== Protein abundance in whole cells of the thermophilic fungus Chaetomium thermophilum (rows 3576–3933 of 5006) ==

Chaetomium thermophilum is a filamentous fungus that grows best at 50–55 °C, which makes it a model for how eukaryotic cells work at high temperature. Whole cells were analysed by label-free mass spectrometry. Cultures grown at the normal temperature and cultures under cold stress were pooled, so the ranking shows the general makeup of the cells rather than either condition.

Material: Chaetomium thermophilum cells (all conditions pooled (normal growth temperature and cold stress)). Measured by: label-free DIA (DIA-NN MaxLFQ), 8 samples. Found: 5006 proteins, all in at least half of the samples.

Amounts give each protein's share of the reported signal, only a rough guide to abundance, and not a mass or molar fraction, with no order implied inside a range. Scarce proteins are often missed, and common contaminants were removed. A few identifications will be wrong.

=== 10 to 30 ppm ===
Polynucleotide 5'-hydroxyl-kinase GRC3 (CLP1)
Prenyltransferase alpha-alpha toroid domain-containing protein (CTHT_0000150)
Putative sequence-specific DNA binding protein (CTHT_0003180)
Uncharacterized protein (CTHT_0003870)
Mitochondrial genome maintenance protein (CTHT_0004160)
peptidylprolyl isomerase (CTHT_0005290)
Maintenance of ploidy protein mob1-like protein (CTHT_0005860)
Inositol or phosphatidylinositol phosphatase-like protein (CTHT_0007930)
SH3 domain-containing protein (CTHT_0008030)
CID domain-containing protein (CTHT_0008420)
Cytochrome c oxidase-like protein (CTHT_0008660)
DUF1746 domain-containing protein (CTHT_0009400)
Aquaporin-like protein (CTHT_0010470)
SH3 domain-containing protein (CTHT_0010590)
Structural maintenance of chromosomes protein 5 (CTHT_0012550)
Mitochondrial GTPase 1-like protein (CTHT_0013380)
Rgp1-domain-containing protein (CTHT_0013740)
PHD-type domain-containing protein (CTHT_0014220)
Uncharacterized protein (CTHT_0015290)
SAGA complex subunit Spt7 (CTHT_0016160)
Letm1 RBD domain-containing protein (CTHT_0016190)
NmrA-like domain-containing protein (CTHT_0019810)
Acyltransferase MbtK/IucB-like conserved domain-containing protein (CTHT_0021050)
protein-tyrosine-phosphatase (CTHT_0021070)
Peptidase A1 domain-containing protein (CTHT_0021410)
Smr domain-containing protein (CTHT_0022930)
Putative bud site selection protein (CTHT_0023130)
Uncharacterized protein (CTHT_0023460)
GTP-binding protein (CTHT_0024310)
Uncharacterized protein (CTHT_0024360)
Uncharacterized protein (CTHT_0025460)
Uncharacterized protein (CTHT_0025630)
Protein FYV10 (CTHT_0025790)
DUF155 domain-containing protein (CTHT_0026180)
Very-long-chain (3R)-3-hydroxyacyl-CoA dehydratase (CTHT_0027140)
MAPEG family protein (CTHT_0027220)
S-adenosyl-L-methionine-dependent methyltransferase (CTHT_0029470)
Protein YIP (CTHT_0029780)
Methyltransferase domain-containing protein (CTHT_0030420)
Putative chromatin structure-remodeling complex protein (CTHT_0030980)
DUF6987 domain-containing protein (CTHT_0031360)
Putative DNA mismatch repair protein (CTHT_0033380)
Folliculin-interacting protein N-terminal domain-containing protein (CTHT_0033520)
DUF2415 domain-containing protein (CTHT_0033750)
Putative transcription factor (CTHT_0034490)
Transcription initiation factor IIB (CTHT_0035020)
Phosphoglycerate mutase-like protein (CTHT_0035340)
Regulator of phospholipase D SRF1 (CTHT_0039160)
Flavoprotein domain-containing protein (CTHT_0040950)
Uncharacterized protein (CTHT_0041250)
mRNA N(6)-methyladenine demethylase (CTHT_0041830)
Uncharacterized protein (CTHT_0042920)
DNA-(Apurinic or apyrimidinic site) lyase-like protein (CTHT_0043920)
Uncharacterized protein (CTHT_0043980)
mRNA cap guanine-N(7) methyltransferase (CTHT_0044000)
Uncharacterized protein (CTHT_0044270)
Protein YOP1 (CTHT_0044680)
Acetyltransferase-like protein (CTHT_0045110)
Hydrolase-like protein (CTHT_0046120)
Uncharacterized protein (CTHT_0046190)
Putative aryl-alcohol protein (CTHT_0046570)
Methyltransferase domain-containing protein (CTHT_0046870)
Acetyltransferase-like protein (CTHT_0049340)
Zn(2)-C6 fungal-type domain-containing protein (CTHT_0049560)
Uncharacterized protein (CTHT_0049630)
Putative sequence-specific DNA binding protein (CTHT_0051920)
General transcription and DNA repair factor IIH subunit TFB5 (CTHT_0052580)
Uncharacterized protein (CTHT_0053060)
Mannosyltransferase (CTHT_0053460)
Prefoldin subunit 2 (CTHT_0053930)
phosphoinositide 5-phosphatase (CTHT_0054150)
Uncharacterized protein (CTHT_0054220)
Putative calcium ion binding protein (CTHT_0058810)
non-specific serine/threonine protein kinase (CTHT_0059160)
Uncharacterized protein (CTHT_0061880)
Uncharacterized protein (CTHT_0062720)
methionyl-tRNA formyltransferase (CTHT_0063170)
C2 domain-containing protein (CTHT_0063950)
F-box domain-containing protein (CTHT_0064130)
Dynactin subunit 5 (CTHT_0064320)
JmjC domain-containing protein (CTHT_0065950)
Uncharacterized protein (CTHT_0066230)
2-nitropropane dioxygenase-like protein (CTHT_0066250)
ER membrane protein SH3 (CTHT_0067020)
Flavin reductase like domain-containing protein (CTHT_0068310)
Chloride channel protein (CTHT_0070040)
cyclin-dependent kinase (CTHT_0071000)
Putative cell wall protein (CTHT_0072510)
Nudix hydrolase domain-containing protein (CTHT_0074180)
N-acetyltransferase domain-containing protein (CTHT_0074220)
NADH-ubiquinone oxidoreductase chain 1 (CTHT_m000470)

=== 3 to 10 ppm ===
Rab-GAP TBC domain-containing protein (CTHT_0000260)
Uncharacterized protein (CTHT_0000700)
Lipoate-protein ligase-like protein (CTHT_0001050)
Uncharacterized protein (CTHT_0001120)
ERT1/acuK family PAS domain-containing protein (CTHT_0001540)
Uncharacterized protein (CTHT_0001730)
Amino acid permease/ SLC12A domain-containing protein (CTHT_0001790)
histidine kinase (CTHT_0002680)
General transcription and DNA repair factor IIH (CTHT_0002690)
Sugar phosphate transporter domain-containing protein (CTHT_0002730)
Conserved oligomeric Golgi complex subunit 8 (CTHT_0003010)
Mitochondrial glycine transporter (CTHT_0003020)
FHA domain-containing protein (CTHT_0004180)
Putative adrenoleukodystrophy protein (CTHT_0004650)
Mitochondrial thiamine pyrophosphate carrier 1 (CTHT_0005150)
tRNA-splicing endonuclease subunit sen54-like protein (CTHT_0005240)
2EXR domain-containing protein (CTHT_0005450)
Uncharacterized protein (CTHT_0006150)
Ctp-dependent diacylglycerol kinase-like protein (CTHT_0006610)
Uncharacterized protein (CTHT_0006670)
non-specific serine/threonine protein kinase (CTHT_0007100)
Enoyl-CoA hydratase-like protein (CTHT_0007130)
Early meiotic induction protein 1 (CTHT_0007440)
Uncharacterized protein (CTHT_0007660)
Putative calcium-dependent phospholipid binding protein (CTHT_0008260)
Methyltransferase type 11 domain-containing protein (CTHT_0008400)
Uncharacterized protein (CTHT_0008810)
C3H1-type domain-containing protein (CTHT_0009160)
Uncharacterized protein (CTHT_0009240)
Uncharacterized protein (CTHT_0009310)
Uncharacterized protein (CTHT_0009570)
G2/M cyclins accumulate steadily during G2 and are abruptly destroyed at mitosis-like protein (CTHT_0009970)
Uncharacterized protein (CTHT_0010270)
Hydrolase-like protein (CTHT_0010860)
Uncharacterized protein (CTHT_0010870)
Uncharacterized protein (CTHT_0011630)
UAS domain-containing protein (CTHT_0011650)
Uncharacterized protein (CTHT_0011700)
Uncharacterized protein (CTHT_0011840)
BZIP domain-containing protein (CTHT_0012120)
MAGE domain-containing protein (CTHT_0012190)
Uncharacterized protein (CTHT_0012660)
Wbp11/ELF5/Saf1 N-terminal domain-containing protein (CTHT_0012760)
Putative sequence-specific DNA binding protein (CTHT_0012790)
SET domain-containing protein (CTHT_0013140)
Metallo-beta-lactamase domain-containing protein (CTHT_0013210)
Uncharacterized protein (CTHT_0013350)
Zinc finger PHD-type domain-containing protein (CTHT_0013370)
ER membrane protein complex subunit 10 (CTHT_0013520)
Nuclease S1-like protein (CTHT_0013930)
DUF8035 domain-containing protein (CTHT_0013990)
Uncharacterized protein (CTHT_0014160)
Protein YIF1 (CTHT_0014580)
Zinc-finger domain-containing protein (CTHT_0014920)
holo-[acyl-carrier-protein] synthase (CTHT_0015130)
Nitrilase-like protein (CTHT_0015530)
Putative mitochondrial dicarboxylate protein (CTHT_0016040)
DUF155 domain-containing protein (CTHT_0016290)
Uncharacterized protein (CTHT_0016810)
Vacuolar protein sorting-associated protein 51 homolog (CTHT_0016930)
cAMP-independent regulatory protein (CTHT_0017060)
Putative GTPase activating protein (CTHT_0017260)
5'->3' double-stranded DNA exonuclease-like protein (CTHT_0017360)
Dol-P-Man:Man(5)GlcNAc(2)-PP-Dol alpha-1,3-mannosyltransferase (CTHT_0017700)
mRNA-capping enzyme subunit beta (CTHT_0018180)
Alpha/beta hydrolase fold-3 domain-containing protein (CTHT_0018570)
Uncharacterized protein (CTHT_0018580)
DNA polymerase epsilon catalytic subunit (CTHT_0018940)
Peptidase S33 tripeptidyl aminopeptidase-like C-terminal domain-containing protein (CTHT_0019240)
3'(2'),5'-bisphosphate nucleotidase (CTHT_0019330)
Uncharacterized protein (CTHT_0019630)
Thymocyte nuclear protein 1 (CTHT_0020080)
Dehydrogenase-like protein (CTHT_0020830)
Putative holocytochrome-c1 synthase (CTHT_0020930_2)
Uncharacterized protein (CTHT_0021000)
Uncharacterized protein (CTHT_0021180)
Uncharacterized protein (CTHT_0021300)
Uncharacterized protein (CTHT_0021350)
F-box domain-containing protein (CTHT_0021800)
Uncharacterized protein (CTHT_0021820)
DUF7923 domain-containing protein (CTHT_0022000)
dual-specificity kinase (CTHT_0022290)
Mitochondrial inner membrane protease ATP23 (CTHT_0022430)
N-acetylglucosamine-induced protein 1 (CTHT_0022680)
Putative pre-mRNA splicing protein (CTHT_0022970)
Protein kinase domain-containing protein (CTHT_0023190)
Ubiquitin carboxyl-terminal hydrolase 19 (CTHT_0024060)
Uncharacterized protein (CTHT_0024420)
Xaa-Pro aminopeptidase (CTHT_0024740)
Alpha-1,3-glucosyltransferase (CTHT_0024760)
Protein AF-9 homolog (CTHT_0024860)
Pre-mRNA-splicing factor SYF2 (CTHT_0024880)
Uncharacterized protein (CTHT_0024890)
Putative mitochondrial fusion protein (CTHT_0025000)
Uncharacterized protein (CTHT_0025040)
Hydrolase-like protein (CTHT_0025170)
Uncharacterized protein (CTHT_0025230)
ATP-dependent DNA helicase II subunit 2 (CTHT_0025310)
UDP-galactose transporter homolog 1 (CTHT_0025500)
Store-operated calcium entry-associated regulatory factor (CTHT_0025700)
Uncharacterized protein (CTHT_0025950)
Putative phosducin protein (CTHT_0026610)
Uncharacterized protein (CTHT_0026960)
Mitochondrial cytochrome c oxidase assembly factor (CTHT_0027100)
SH3 domain-containing protein (CTHT_0027230)
TLC domain-containing protein (CTHT_0027250)
Protein yippee-like (CTHT_0027340)
Elongator complex protein 5 (CTHT_0028270)
cyclin-dependent kinase (CTHT_0028450)
Uncharacterized protein (CTHT_0028790)
Sugar phosphate transporter domain-containing protein (CTHT_0028900)
Topoisomerase 1-associated factor 1 (CTHT_0029130)
Putative pre-mRNA splicing protein (CTHT_0029350)
Required for respiratory growth protein 7, mitochondrial (CTHT_0029540)
Uncharacterized protein (CTHT_0030050)
Histone deacetylase complex subunit SAP30 Sin3 binding domain-containing protein (CTHT_0030280)
SET domain-containing protein (CTHT_0030360)
Uncharacterized protein (CTHT_0030690)
Helicase-like protein (CTHT_0031370)
non-specific serine/threonine protein kinase (CTHT_0031400)
DAGKc domain-containing protein (CTHT_0031500)
Sister chromatid cohesion protein (CTHT_0032310)
Calcium channel YVC1-like C-terminal transmembrane domain-containing protein (CTHT_0032570)
4a-hydroxytetrahydrobiopterin dehydratase (CTHT_0032640)
Uncharacterized protein (CTHT_0033720)
GPI ethanolamine phosphate transferase 1 (CTHT_0034050)
SAP domain-containing protein (CTHT_0034470)
Chorismate mutase (CTHT_0034520)
Transcription initiation factor IIA subunit 2 (CTHT_0034600)
Uncharacterized protein (CTHT_0035070)
Extracellular membrane protein CFEM domain-containing protein (CTHT_0035170)
HAUS augmin-like complex subunit 6 N-terminal domain-containing protein (CTHT_0035450)
Uncharacterized protein (CTHT_0036060)
Galactose-1-phosphate uridylyltransferase (CTHT_0036240)
Zn(2)-C6 fungal-type domain-containing protein (CTHT_0036590)
Vacuolar protein-sorting-associated protein 36 (CTHT_0036750)
RNA polymerase II subunit B1 CTD phosphatase RPAP2 homolog (CTHT_0037780)
Zn(2)-C6 fungal-type domain-containing protein (CTHT_0037920)
Putative ER membrane protein (CTHT_0037980)
Tyrosine specific protein phosphatases domain-containing protein (CTHT_0038010)
Putative FAD binding protein (CTHT_0038400)
Uncharacterized protein (CTHT_0038580)
Putative pyridoxal phosphate binding protein (CTHT_0039310)
C2H2-type domain-containing protein (CTHT_0039600)
SSCRP protein (CTHT_0039640)
Enoyl-CoA hydratase-like protein (CTHT_0039750)
Uncharacterized protein (CTHT_0039820)
Eukaryotic membrane protein family-domain-containing protein (CTHT_0039910)
O-methyltransferase-like protein (CTHT_0039960)
Uncharacterized protein (CTHT_0040010)
Uncharacterized protein (CTHT_0040020)
Uncharacterized protein (CTHT_0040450)
Uncharacterized protein (CTHT_0040470)
N-acetyltransferase domain-containing protein (CTHT_0040820)
Putative specific RNA polymerase II transcription factor (CTHT_0040840)
Uncharacterized protein (CTHT_0040850)
carbonic anhydrase (CTHT_0041610)
C6 finger domain-containing protein (CTHT_0042290)
Putative FMN binding protein (CTHT_0043080)
ABC transporter domain-containing protein (CTHT_0043490)
EngB-type G domain-containing protein (CTHT_0043600)
Uncharacterized protein (CTHT_0043610)
Uncharacterized protein (CTHT_0044120)
Nicotinamide-nucleotide adenylyltransferase (CTHT_0044330)
2',3'-cyclic-nucleotide 3'-phosphodiesterase (CTHT_0044820)
Aldehyde dehydrogenase (CTHT_0045070)
Serine-type peptidase-like protein (CTHT_0045610)
Uncharacterized protein (CTHT_0045800)
DNA/RNA-binding protein Alba-like domain-containing protein (CTHT_0045920)
RING-type domain-containing protein (CTHT_0046290)
Malate/L-lactate dehydrogenase (CTHT_0046730)
Arylsulfatase (CTHT_0047660)
N-terminal acetyltransferase C complex catalytic subunit mak3-like protein (CTHT_0048380)
Sulfhydryl oxidase (CTHT_0048490)
RecF/RecN/SMC N-terminal domain-containing protein (CTHT_0048530)
Calcium ion binding protein (CTHT_0049410)
Uncharacterized protein (CTHT_0050110)
Alpha/beta hydrolase fold-3 domain-containing protein (CTHT_0050600)
Zn(2)-C6 fungal-type domain-containing protein (CTHT_0050690)
Uncharacterized protein (CTHT_0051850)
Deoxycytidylate deaminase (CTHT_0052290)
Uncharacterized protein (CTHT_0052470)
Putative chaperone protein (CTHT_0052530)
DUF7603 domain-containing protein (CTHT_0053360)
COX assembly mitochondrial protein (CTHT_0053920)
Sec20 C-terminal domain-containing protein (CTHT_0054270)
Inner kinetochore subunit AME1 domain-containing protein (CTHT_0054670)
Cytosolic Fe-S cluster assembly factor NAR1 (CTHT_0054730)
Zn(2)-C6 fungal-type domain-containing protein (CTHT_0054920)
Allergen Asp f 4 (CTHT_0055620)
non-specific serine/threonine protein kinase (CTHT_0055820)
Zinc finger C2H2 LYAR-type domain-containing protein (CTHT_0056740)
Vacuolar transporter chaperone complex subunit 4 (CTHT_0057210)
GTPase-activator protein for rho-like GTPases-like protein (CTHT_0057270)
pH-response regulator protein palC (CTHT_0057520)
Cell wall proline rich protein (CTHT_0057930)
Uncharacterized protein (CTHT_0058190)
Rhodopsin family protein (CTHT_0058970)
BHLH domain-containing protein (CTHT_0059650)
chitin synthase (CTHT_0059710)
DUF3500 domain-containing protein (CTHT_0059850)
MAP kinase kinase kinase (CTHT_0059900)
Fibronectin type 3 domain-containing protein (CTHT_0060730)
RNA polymerase II transcription factor B subunit 3 (CTHT_0060790)
Cysteine synthase 2 (CTHT_0060870)
Uncharacterized protein (CTHT_0061040)
PhoD-like phosphatase metallophosphatase domain-containing protein (CTHT_0061160)
CID domain-containing protein (CTHT_0061280)
Putative transcription factor (CTHT_0061300)
Putative amino acid transporter protein (CTHT_0061430)
Uncharacterized protein (CTHT_0061520)
Carboxypeptidase (CTHT_0061740)
SH3 domain-containing protein (CTHT_0061900)
Decapping nuclease (CTHT_0061920)
Putative translation release factor (CTHT_0062060)
Zinc-binding domain-containing protein (CTHT_0062850)
Nucleobase, nucleoside, nucleotide kinase-like protein (CTHT_0063070)
Arrestin-like N-terminal domain-containing protein (CTHT_0063780)
Thioesterase domain-containing protein (CTHT_0064170)
Late endosomal/lysosomal adaptor and MAPK and MTOR activator-like protein (CTHT_0064310)
ADP-ribosylhydrolase ARH3 (CTHT_0064750)
LYR motif-containing protein Cup1-like N-terminal domain-containing protein (CTHT_0064830)
Uncharacterized protein (CTHT_0065510)
Urease accessory protein (CTHT_0066130)
CDC20/Fizzy WD40 domain-containing protein (CTHT_0066310)
ER membrane protein complex subunit 2 (CTHT_0066700)
Ubiquitin-like domain-containing protein (CTHT_0066710)
dihydrofolate synthase (CTHT_0066900)
non-specific serine/threonine protein kinase (CTHT_0066920)
Anaphase-promoting complex, subunit CDC26 (CTHT_0066960)
F-box domain-containing protein (CTHT_0067270)
Uncharacterized protein (CTHT_0067340)
Multiple myeloma tumor-associated protein 2-like N-terminal domain-containing protein (CTHT_0067540)
Ubiquitin-like domain-containing protein (CTHT_0068080)
Uncharacterized protein (CTHT_0068150)
Integral membrane protein (CTHT_0068630)
Uncharacterized protein (CTHT_0068670)
Bacteriophage T5 Orf172 DNA-binding domain-containing protein (CTHT_0068700)
ATP-dependent RNA helicase-like protein (CTHT_0069190)
tRNA-intron lyase (CTHT_0069270)
WSC domain-containing protein (CTHT_0069390)
Uncharacterized protein (CTHT_0069530)
Uncharacterized protein (CTHT_0069550)
AAA+ ATPase domain-containing protein (CTHT_0069740)
Vps72/YL1 C-terminal domain-containing protein (CTHT_0069920)
Uncharacterized protein (CTHT_0070530)
J domain-containing protein (CTHT_0070640)
Synaptobrevin (CTHT_0070880)
Mannosyltransferase (CTHT_0070930)
BRCT domain-containing protein (CTHT_0071800)
Stress-response A/B barrel domain-containing protein (CTHT_0071890)
dihydroxy-acid dehydratase (CTHT_0072480)
Uncharacterized protein (CTHT_0073230)
Histidine kinase-like protein (CTHT_0073540)
Uncharacterized protein (CTHT_0073780)
Beta-mannosidase B (CTHT_0073870)
D-isomer specific 2-hydroxyacid dehydrogenase NAD-binding domain-containing protein (CTHT_0073900)
Uncharacterized protein (CTHT_0074450)
EKC/KEOPS complex subunit CGI121 (CTHT_0074650)
Uncharacterized protein (CTHT_0074690)
NADH-ubiquinone oxidoreductase chain 3 (CTHT_m000280)
Phospholipid-transporting ATPase DNF1 (DNF1)
DASH complex subunit DUO1 (DUO1)
Mediator of RNA polymerase II transcription subunit 9 (MED9)
Maintenance of mitochondrial morphology protein 1 (MMM1)
Cytoplasmic tRNA 2-thiolation protein 2 (NCS2)
U3 small nucleolar RNA-associated protein 11 (UTP11)